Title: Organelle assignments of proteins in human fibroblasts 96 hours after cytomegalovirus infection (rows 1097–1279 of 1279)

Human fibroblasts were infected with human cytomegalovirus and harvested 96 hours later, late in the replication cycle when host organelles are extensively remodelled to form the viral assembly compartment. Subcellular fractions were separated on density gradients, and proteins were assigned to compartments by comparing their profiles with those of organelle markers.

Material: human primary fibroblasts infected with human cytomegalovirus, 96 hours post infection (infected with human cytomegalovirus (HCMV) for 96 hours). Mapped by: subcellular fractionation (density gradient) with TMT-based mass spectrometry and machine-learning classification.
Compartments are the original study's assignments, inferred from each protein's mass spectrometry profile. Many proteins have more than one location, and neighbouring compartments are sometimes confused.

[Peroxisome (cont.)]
GNPAT (Dihydroxyacetone phosphate acyltransferase) [O15228]
GREM1 (Gremlin-1) [O60565] | UniProt gives secreted
HACL1 (2-hydroxyacyl-CoA lyase 1) [Q9UJ83]
HSD17B4 (Peroxisomal multifunctional enzyme type 2) [P51659]
LONP2 (Lon protease homolog 2, peroxisomal) [Q86WA8]
PEX11B (Peroxisomal membrane protein 11B) [O96011]
PEX13 (Peroxisomal membrane protein PEX13) [Q92968]
PEX14 (Peroxisomal membrane protein PEX14) [O75381]
PEX16 (Peroxisomal membrane protein PEX16) [Q9Y5Y5]
PEX3 (Peroxisomal biogenesis factor 3) [P56589]
PHYH (Phytanoyl-CoA dioxygenase, peroxisomal) [O14832]
SCP2 (Sterol carrier protein 2) [P22307]
XRCC6 (X-ray repair cross-complementing protein 6) [P12956] | UniProt gives nucleus and chromosome

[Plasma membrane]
ABCC1 (Multidrug resistance-associated protein 1) [P33527]
ABCC4 (ATP-binding cassette sub-family C member 4) [O15439]
ADAM17 (Disintegrin and metalloproteinase domain-containing protein 17) [P78536]
ADGRE5 (Adhesion G protein-coupled receptor E5) [P48960]
AFG1L (AFG1-like ATPase) [Q8WV93] | UniProt gives mitochondrion
ALCAM (CD166 antigen) [Q13740]
ANPEP (Aminopeptidase N) [P15144]
AP2A1 (AP-2 complex subunit alpha-1) [O95782]
AP2A2 (AP-2 complex subunit alpha-2) [O94973]
AP2B1 (AP-2 complex subunit beta) [P63010]
AP2M1 (AP-2 complex subunit mu) [Q96CW1]
AP2S1 (AP-2 complex subunit sigma) [P53680]
ATP11C (Phospholipid-transporting ATPase IG) [Q8NB49]
ATP12A (Potassium-transporting ATPase alpha chain 2) [P54707]
ATP1A1 (Sodium/potassium-transporting ATPase subunit alpha-1) [P05023]
ATP1B1 (Sodium/potassium-transporting ATPase subunit beta-1) [P05026]
ATP1B3 (Sodium/potassium-transporting ATPase subunit beta-3) [P54709]
ATP2B1 (Plasma membrane calcium-transporting ATPase 1) [P20020]
ATP2B4 (Plasma membrane calcium-transporting ATPase 4) [P23634]
ATP6V1G1 (V-type proton ATPase subunit G 1) [O75348]
B2M (Beta-2-microglobulin) [P61769]
BCAM (Basal cell adhesion molecule) [P50895]
BSG (Basigin) [P35613]
BTN2A1 (Butyrophilin subfamily 2 member A1) [Q7KYR7]
CACNA2D1 (Voltage-dependent calcium channel subunit alpha-2/delta-1) [P54289]
CADM1 (Cell adhesion molecule 1) [Q9BY67]
CALHM5 (Calcium homeostasis modulator protein 5) [Q8N5C1]
CAPN5 (Calpain-5) [O15484]
CAV2 (Caveolin-2) [P51636]
CAVIN1 (Caveolae-associated protein 1) [Q6NZI2]
CAVIN2 (Caveolae-associated protein 2) [O95810] | UniProt gives cytoplasm and cytosol
CD151 (CD151 antigen) [P48509]
CD248 (Endosialin) [Q9HCU0]
CD276 (CD276 antigen) [Q5ZPR3]
CD46 (Membrane cofactor protein) [P15529] | UniProt gives cytoplasmic vesicle and secretory vesicle
CD47 (Leukocyte surface antigen CD47) [Q08722]
CD55 (Complement decay-accelerating factor) [P08174]
CD59 (CD59 glycoprotein) [P13987]
CD63 (CD63 antigen) [P08962]
CD81 (CD81 antigen) [P60033]
CD82 (CD82 antigen) [P27701]
CD9 (CD9 antigen) [P21926]
CDCP1 (CUB domain-containing protein 1) [Q9H5V8]
CDH2 (Cadherin-2) [P19022]
CLCN7 (H(+)/Cl(-) exchange transporter 7) [P51798] | UniProt gives lysosome
CLDND1 (Claudin domain-containing protein 1) [Q9NY35]
CLTA (Clathrin light chain A) [P09496] | UniProt gives cytoplasmic vesicle membrane and membrane
CLTC (Clathrin heavy chain 1) [Q00610] | UniProt gives cytoplasmic vesicle membrane and membrane
CSPG4 (Chondroitin sulfate proteoglycan 4) [Q6UVK1]
CTNNA1 (Catenin alpha-1) [P35221]
CTNNB1 (Catenin beta-1) [P35222]
CYBRD1 (Plasma membrane ascorbate-dependent reductase CYBRD1) [Q53TN4]
CYFIP1 (Cytoplasmic FMR1-interacting protein 1) [Q7L576] | UniProt gives cytoplasm and perinuclear region
DLG1 (Disks large homolog 1) [Q12959]
DNAJC5 (DnaJ homolog subfamily C member 5) [Q9H3Z4]
DPP4 (Dipeptidyl peptidase 4) [P27487]
EDIL3 (EGF-like repeat and discoidin I-like domain-containing protein 3) [O43854]
ENG (Endoglin) [P17813]
ENPP1 (Ectonucleotide pyrophosphatase/phosphodiesterase family member 1) [P22413]
EPB41L5 (Band 4.1-like protein 5) [Q9HCM4]
EPHA2 (Ephrin type-A receptor 2) [P29317]
EXOC3 (Exocyst complex component 3) [O60645] | UniProt gives cytoplasm and perinuclear region
EXOC4 (Exocyst complex component 4) [Q96A65] | UniProt gives midbody and midbody ring
FAP (Prolyl endopeptidase FAP) [Q12884]
FARP1 (FERM, ARHGEF and pleckstrin domain-containing protein 1) [Q9Y4F1]
FAS (Tumor necrosis factor receptor superfamily member 6) [P25445]
FLNA (Filamin-A) [P21333] | UniProt gives cytoplasm and cell cortex
FLNB (Filamin-B) [O75369] | UniProt gives cytoplasm and cell cortex
FLOT1 (Flotillin-1) [O75955]
FLOT2 (Flotillin-2) [Q14254]
GLIPR2 (Golgi-associated plant pathogenesis-related protein 1) [Q9H4G4] | UniProt gives Golgi
GNA11 (Guanine nucleotide-binding protein subunit alpha-11) [P29992]
GNA13 (Guanine nucleotide-binding protein subunit alpha-13) [Q14344]
GNAI1 (Guanine nucleotide-binding protein G(i) subunit alpha-1) [P63096]
GNAI2 (Guanine nucleotide-binding protein G(i) subunit alpha-2) [P04899]
GNAI3 (Guanine nucleotide-binding protein G(i) subunit alpha-3) [P08754]
GNAQ (Guanine nucleotide-binding protein G(q) subunit alpha) [P50148]
GNAS (Guanine nucleotide-binding protein G(s) subunit alpha isoforms short) [P63092]
GNB1 (Guanine nucleotide-binding protein G(I)/G(S)/G(T) subunit beta-1) [P62873]
GNB2 (Guanine nucleotide-binding protein G(I)/G(S)/G(T) subunit beta-2) [P62879]
GNG12 (Guanine nucleotide-binding protein G(I)/G(S)/G(O) subunit gamma-12) [Q9UBI6]
GNG2 (Guanine nucleotide-binding protein G(I)/G(S)/G(O) subunit gamma-2) [P59768]
GNG5 (Guanine nucleotide-binding protein G(I)/G(S)/G(O) subunit gamma-5) [P63218]
GOLGA7 (Golgin subfamily A member 7) [Q7Z5G4] | UniProt gives Golgi
GYPC (Glycophorin-C) [P04921]
HIP1 (Huntingtin-interacting protein 1) [O00291] | UniProt gives cytoplasm and nucleus
HLA-B (HLA class I histocompatibility antigen, B alpha chain) [P01889]
HLA-G (HLA class I histocompatibility antigen, alpha chain G) [P17693]
ICAM1 (Intercellular adhesion molecule 1) [P05362]
ICAM5 (Intercellular adhesion molecule 5) [Q9UMF0]
ITGA1 (Integrin alpha-1) [P56199]
ITGA2 (Integrin alpha-2) [P17301]
ITGA3 (Integrin alpha-3) [P26006]
ITGA5 (Integrin alpha-5) [P08648]
ITGA6 (Integrin alpha-6) [P23229]
ITGAV (Integrin alpha-V) [P06756]
ITGB3 (Integrin beta-3) [P05106]
ITGB5 (Integrin beta-5) [P18084]
JUP (Junction plakoglobin) [P14923]
KIDINS220 (Kinase D-interacting substrate of 220 kDa) [Q9ULH0]
LAMP1 (Lysosome-associated membrane glycoprotein 1) [P11279]
LGALS3 (Galectin-3) [P17931]
LGALS8 (Galectin-8) [O00214] | UniProt gives cytoplasmic vesicle and cytoplasm
LIN7C (Protein lin-7 homolog C) [Q9NUP9]
LRRC8A (Volume-regulated anion channel subunit LRRC8A) [Q8IWT6]
LYN (Tyrosine-protein kinase Lyn) [P07948]
MCAM (Cell surface glycoprotein MUC18) [P43121]
MME (Neprilysin) [P08473]
MMP14 (Matrix metalloproteinase-14) [P50281]
MYO1B (Unconventional myosin-Ib) [O43795]
MYO6 (Unconventional myosin-VI) [Q9UM54] | UniProt gives Golgi and nucleus
NCL (Nucleolin) [P19338] | UniProt gives nucleus and nucleolus
NF2 (Merlin) [P35240] | UniProt gives cell projection and filopodium membrane
NPTN (Neuroplastin) [Q9Y639]
NT5E (5'-nucleotidase) [P21589]
OCC1 (Overexpressed in colon carcinoma 1 protein) [Q8TAD7]
PDCD6IP (Programmed cell death 6-interacting protein) [Q8WUM4]
PICALM (Phosphatidylinositol-binding clathrin assembly protein) [Q13492]
PLAUR (Urokinase plasminogen activator surface receptor) [Q03405]
PLPP2 (Phospholipid phosphatase 2) [O43688]
PLPP3 (Phospholipid phosphatase 3) [O14495]
PLSCR1 (Phospholipid scramblase 1) [O15162]
PLXNB2 (Plexin-B2) [O15031]
PRNP (Major prion protein) [P04156]
PSEN1 (Presenilin-1) [P49768]
PTK7 (Inactive tyrosine-protein kinase 7) [Q13308]
PVR (Poliovirus receptor) [P15151]
RAB35 (Ras-related protein Rab-35) [Q15286]
RALA (Ras-related protein Ral-A) [P11233]
RALB (Ras-related protein Ral-B) [P11234]
RAP2B (Ras-related protein Rap-2b) [P61225] | UniProt gives recycling endosome membrane
RFTN1 (Raftlin) [Q14699]
RP2 (Protein XRP2) [O75695]
RPL5 (Large ribosomal subunit protein uL18) [P46777] | UniProt gives cytoplasm and nucleus
RRAS (Ras-related protein R-Ras) [P10301]
RRAS2 (Ras-related protein R-Ras2) [P62070]
SDCBP (Syntenin-1) [O00560]
SEPTIN11 (Septin-11) [Q9NVA2] | UniProt gives cytoplasm and cytoskeleton
SEPTIN2 (Septin-2) [Q15019] | UniProt gives cytoplasm and cytoskeleton
SEPTIN7 (Septin-7) [Q16181] | UniProt gives cytoplasm and chromosome
SH3BP4 (SH3 domain-binding protein 4) [Q9P0V3]
SIRPA (Tyrosine-protein phosphatase non-receptor type substrate 1) [P78324]
SLC14A1 (Urea transporter 1) [Q13336]
SLC16A1 (Monocarboxylate transporter 1) [P53985]
SLC16A3 (Monocarboxylate transporter 4) [O15427]
SLC1A5 (Neutral amino acid transporter B(0)) [Q15758]
SLC2A1 (Solute carrier family 2, facilitated glucose transporter member 1) [P11166]
SLC2A3 (Solute carrier family 2, facilitated glucose transporter member 3) [P11169]
SLC30A1 (Proton-coupled zinc antiporter SLC30A1) [Q9Y6M5]
SLC35F6 (Solute carrier family 35 member F6) [Q8N357] | UniProt gives mitochondrion and lysosome
SLC3A2 (Amino acid transporter heavy chain SLC3A2) [P08195]
SLC4A2 (Anion exchange protein 2) [P04920]
SLC7A5 (Large neutral amino acids transporter small subunit 1) [Q01650]
SNAP23 (Synaptosomal-associated protein 23) [O00161]
SNTB2 (Beta-2-syntrophin) [Q13425]
SPTAN1 (Spectrin alpha chain, non-erythrocytic 1) [Q13813] | UniProt gives cytoplasm and cytoskeleton
STOM (Stomatin) [P27105]
STUB1 (E3 ubiquitin-protein ligase CHIP) [Q9UNE7] | UniProt gives cytoplasm and nucleus
STX3 (Syntaxin-3) [Q13277]
STX4 (Syntaxin-4) [Q12846]
STXBP1 (Syntaxin-binding protein 1) [P61764] | UniProt gives cytoplasm and cytosol
STXBP3 (Syntaxin-binding protein 3) [O00186]
SYNGR2 (Synaptogyrin-2) [O43760] | UniProt gives cytoplasmic vesicle membrane and cytoplasmic vesicle
THY1 (Thy-1 membrane glycoprotein) [P04216]
TMEM119 (Transmembrane protein 119) [Q4V9L6]
TMEM47 (Transmembrane protein 47) [Q9BQJ4]
TPBG (Trophoblast glycoprotein) [Q13641]
TRPA1 (Transient receptor potential cation channel subfamily A member 1) [O75762]
UTRN (Utrophin) [P46939]
VAMP5 (Vesicle-associated membrane protein 5) [O95183]